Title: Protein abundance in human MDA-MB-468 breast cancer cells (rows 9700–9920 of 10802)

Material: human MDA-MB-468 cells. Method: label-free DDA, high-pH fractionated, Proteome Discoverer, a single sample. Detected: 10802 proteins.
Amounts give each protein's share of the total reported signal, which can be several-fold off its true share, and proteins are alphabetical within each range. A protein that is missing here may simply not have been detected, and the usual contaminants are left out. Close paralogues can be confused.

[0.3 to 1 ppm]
gene,description
ABHD4,(Lyso)-N-acylphosphatidylethanolamine lipase
ADCK1,AarF domain-containing protein kinase 1
ADIPOR1,Adiponectin receptor protein 1
AGAP2,"Arf-GAP with GTPase, ANK repeat and PH domain-containing protein 2"
ALX1,ALX homeobox protein 1
AMER1,APC membrane recruitment protein 1
AMPH,Amphiphysin
ANKRD2,Ankyrin repeat domain-containing protein 2
ARHGEF3,Rho guanine nucleotide exchange factor 3
ARL15,ADP-ribosylation factor-like protein 15
ARMC7,Armadillo repeat-containing protein 7
ARRDC2,Arrestin domain-containing protein 2
ASB13,Ankyrin repeat and SOCS box protein 13
ASXL3,Putative Polycomb group protein ASXL3
ATF3,Cyclic AMP-dependent transcription factor ATF-3
ATP13A5,Probable cation-transporting ATPase 13A5
BACE1,Beta-secretase 1
BACH2,Transcription regulator protein BACH2
BAHCC1,BAH and coiled-coil domain-containing protein 1
BCAS4,Breast carcinoma-amplified sequence 4
BCL2L11,Bcl-2-like protein 11
BIRC7,Baculoviral IAP repeat-containing protein 7
BMP1,Bone morphogenetic protein 1
BORA,Protein aurora borealis
CCDC102B,Coiled-coil domain-containing protein 102B
CCDC107,Coiled-coil domain-containing protein 107
CCDC126,Coiled-coil domain-containing protein 126
CCDC178,Coiled-coil domain-containing protein 178
CD200,OX-2 membrane glycoprotein
CDH6,Cadherin-6
CDHR2,Cadherin-related family member 2
CENATAC,Centrosomal AT-AC splicing factor
CIBAR1,CBY1-interacting BAR domain-containing protein 1
CLCN6,H(+)/Cl(-) exchange transporter 6
COL15A1,Collagen alpha-1(XV) chain
COL26A1,Collagen alpha-1(XXVI) chain
CRISPLD2,Cysteine-rich secretory protein LCCL domain-containing 2
CSGALNACT1,Chondroitin sulfate N-acetylgalactosaminyltransferase 1
CSRNP2,Cysteine/serine-rich nuclear protein 2
CXCL16,C-X-C motif chemokine 16
CYP24A1,"1,25-dihydroxyvitamin D(3) 24-hydroxylase, mitochondrial"
CYP26B1,Cytochrome P450 26B1
DLX5,Homeobox protein DLX-5
DMGDH,"Dimethylglycine dehydrogenase, mitochondrial"
DUSP7,Dual specificity protein phosphatase 7
DYNC2LI1,Cytoplasmic dynein 2 light intermediate chain 1
E2F7,Transcription factor E2F7
EDEM1,ER degradation-enhancing alpha-mannosidase-like protein 1
EFHC1,EF-hand domain-containing protein 1
EFS,Embryonal Fyn-associated substrate
EML6,Echinoderm microtubule-associated protein-like 6
EN1,Homeobox protein engrailed-1
EPHB1,Ephrin type-B receptor 1
ETFRF1,Electron transfer flavoprotein regulatory factor 1
FAM43A,Protein FAM43A
FANCF,Fanconi anemia group F protein
FBXO33,F-box only protein 33
FCRLA,Fc receptor-like A
FGFR3,Fibroblast growth factor receptor 3
FHAD1,Forkhead-associated domain-containing protein 1
FLYWCH1,FLYWCH-type zinc finger-containing protein 1
FMN2,Formin-2
FMOD,Fibromodulin
FNIP2,Folliculin-interacting protein 2
FREM2,FRAS1-related extracellular matrix protein 2
FUT3,3-galactosyl-N-acetylglucosaminide 4-alpha-L-fucosyltransferase FUT3
GAL3ST2,Galactose-3-O-sulfotransferase 2
GALNT14,Polypeptide N-acetylgalactosaminyltransferase 14
GAS2,Growth arrest-specific protein 2
GJC1,Gap junction gamma-1 protein
GLI2,Zinc finger protein GLI2
GMCL1,Germ cell-less protein-like 1
GNG4,Guanine nucleotide-binding protein G(I)/G(S)/G(O) subunit gamma-4
GPATCH3,G patch domain-containing protein 3
GRK3,G protein-coupled receptor kinase 3
GTSF1,Gametocyte-specific factor 1
HAPSTR1,HUWE1-associated protein modifying stress responses 1
HEMK1,MTRF1L release factor glutamine methyltransferase
HEPH,Hephaestin
HOXA10,Homeobox protein Hox-A10
HOXB9,Homeobox protein Hox-B9
HOXC12,Homeobox protein Hox-C12
HOXD8,Homeobox protein Hox-D8
HRH1,Histamine H1 receptor
HSP90AA2P,Heat shock protein HSP 90-alpha A2
ID1,DNA-binding protein inhibitor ID-1
IDS,Iduronate 2-sulfatase
IFFO1,Non-homologous end joining factor IFFO1
IFFO2,Intermediate filament family orphan 2
IL4R,Interleukin-4 receptor subunit alpha
INTS6L,Integrator complex subunit 6-like
IP6K2,Inositol hexakisphosphate kinase 2
IRAK3,Interleukin-1 receptor-associated kinase 3
JAG2,Protein jagged-2
JRK,Jerky protein homolog
KALRN,Kalirin
KANK4,KN motif and ankyrin repeat domain-containing protein 4
KCTD6,BTB/POZ domain-containing protein KCTD6
KIAA1328,Protein hinderin
KPNA5,Importin subunit alpha-6
KREMEN2,Kremen protein 2
LRRC14,Leucine-rich repeat-containing protein 14
LRRC28,Leucine-rich repeat-containing protein 28
LYPD3,Ly6/PLAUR domain-containing protein 3
MAP3K9,Mitogen-activated protein kinase kinase kinase 9
MAPK8IP3,C-Jun-amino-terminal kinase-interacting protein 3
MASP1,Mannan-binding lectin serine protease 1
MID2,Probable E3 ubiquitin-protein ligase MID2
MKS1,Tectonic-like complex member MKS1
MNX1,Motor neuron and pancreas homeobox protein 1
MOB3B,MOB kinase activator 3B
MTERF2,"Transcription termination factor 2, mitochondrial"
NEK2,Serine/threonine-protein kinase Nek2
NID2,Nidogen-2
NKX2-4,Homeobox protein Nkx-2.4
NLGN1,Neuroligin-1
NXPE3,NXPE family member 3
ONECUT1,Hepatocyte nuclear factor 6
P2RX7,P2X purinoceptor 7
PAIP2B,Polyadenylate-binding protein-interacting protein 2B
PCDH18,Protocadherin-18
PCDHGA10,Protocadherin gamma-A10
PDGFC,Platelet-derived growth factor C
PECAM1,Platelet endothelial cell adhesion molecule
PEX11G,Peroxisomal membrane protein 11C
PGAP4,GPI-N-acetylgalactosamine transferase PGAP4
PHETA1,Sesquipedalian-1
PIGW,Glucosaminyl-phosphatidylinositol-acyltransferase PIGW
PLA1A,Phospholipase A1 member A
PNMA2,Paraneoplastic antigen Ma2
POLR3GL,DNA-directed RNA polymerase III subunit RPC7-like
PRELID1,"PRELI domain-containing protein 1, mitochondrial"
PRKG1,cGMP-dependent protein kinase 1
PRRG1,Transmembrane gamma-carboxyglutamic acid protein 1
PTCH1,Protein patched homolog 1
PTK6,Protein-tyrosine kinase 6
PURG,Purine-rich element-binding protein gamma
RAB11FIP3,Rab11 family-interacting protein 3
RAB3B,Ras-related protein Rab-3B
RALGPS1,Ras-specific guanine nucleotide-releasing factor RalGPS1
RCBTB1,RCC1 and BTB domain-containing protein 1
RFESD,Rieske domain-containing protein
RNF111,E3 ubiquitin-protein ligase Arkadia
RNF217,E3 ubiquitin-protein ligase RNF217
RNFT2,E3 ubiquitin-protein ligase RNFT2
ROMO1,Reactive oxygen species modulator 1
RTN4RL2,Reticulon-4 receptor-like 2
RUNX1T1,Protein CBFA2T1
S1PR5,Sphingosine 1-phosphate receptor 5
SAMTOR,S-adenosylmethionine sensor upstream of mTORC1
SEPTIN5,Septin-5
SFI1,Protein SFI1 homolog
SH2B3,SH2B adapter protein 3
SHANK3,SH3 and multiple ankyrin repeat domains protein 3
SHLD2,Shieldin complex subunit 2
SLC22A3,Solute carrier family 22 member 3
SLC25A16,Solute carrier family 25 member 16
SLC26A1,Sulfate anion transporter 1
SLC35E2B,Solute carrier family 35 member E2B
SLC45A4,Solute carrier family 45 member 4
SLC6A11,Sodium- and chloride-dependent GABA transporter 3
SLC7A11,Cystine/glutamate transporter
SMOX,Spermine oxidase
SOX12,Transcription factor SOX-12
SOX21,Transcription factor SOX-21
SOX6,Transcription factor SOX-6
SPATA13,Spermatogenesis-associated protein 13
SPON1,Spondin-1
SPRY3,Protein sprouty homolog 3
ST6GALNAC2,"Alpha-N-acetylgalactosaminide alpha-2,6-sialyltransferase 2"
STARD5,StAR-related lipid transfer protein 5
SUSD6,Sushi domain-containing protein 6
SYNC,Syncoilin
SYT1,Synaptotagmin-1
TCF4,Transcription factor 4
TENM2,Teneurin-2
TESK1,Dual specificity testis-specific protein kinase 1
TICAM1,TIR domain-containing adapter molecule 1
TMC5,Transmembrane channel-like protein 5
TMEM243,Transmembrane protein 243
TNFRSF11A,Tumor necrosis factor receptor superfamily member 11A
TNFSF9,Tumor necrosis factor ligand superfamily member 9
TOB2,Protein Tob2
TRABD2A,Metalloprotease TIKI1
TRMT10B,tRNA methyltransferase 10 homolog B
VEPH1,Ventricular zone-expressed PH domain-containing protein homolog 1
WDR90,WD repeat-containing protein 90
WNT7B,Protein Wnt-7b
XKR8,XK-related protein 8
ZBTB12,Zinc finger and BTB domain-containing protein 12
ZDHHC9,Palmitoyltransferase ZDHHC9
ZFP3,Zinc finger protein 3 homolog
ZFP90,Zinc finger protein 90 homolog
ZFYVE28,Lateral signaling target protein 2 homolog
ZNF124,Zinc finger protein 124
ZNF133,Zinc finger protein 133
ZNF286A,Zinc finger protein 286A
ZNF337,Zinc finger protein 337
ZNF394,Zinc finger protein 394
ZNF419,Zinc finger protein 419
ZNF443,Zinc finger protein 443
ZNF529,Zinc finger protein 529
ZNF594,Zinc finger protein 594
ZNF688,Zinc finger protein 688
ZNF699,Zinc finger protein 699
ZNF77,Zinc finger protein 77
ZYG11A,Protein zyg-11 homolog A

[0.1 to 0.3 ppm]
gene,protein name
BTBD7,BTB/POZ domain-containing protein 7
CBFA2T2,Protein CBFA2T2
COL4A2,Collagen alpha-2(IV) chain
CRB3,Protein crumbs homolog 3
DEDD,Death effector domain-containing protein
F12,Coagulation factor XII
GLUD2,"Glutamate dehydrogenase 2, mitochondrial"
GSDMB,Gasdermin-B
IMMP2L,Mitochondrial inner membrane protease subunit 2
OLFM4,Olfactomedin-4
PRKG2,cGMP-dependent protein kinase 2
THSD4,Thrombospondin type-1 domain-containing protein 4
XBP1,X-box-binding protein 1
ZSCAN16,Zinc finger and SCAN domain-containing protein 16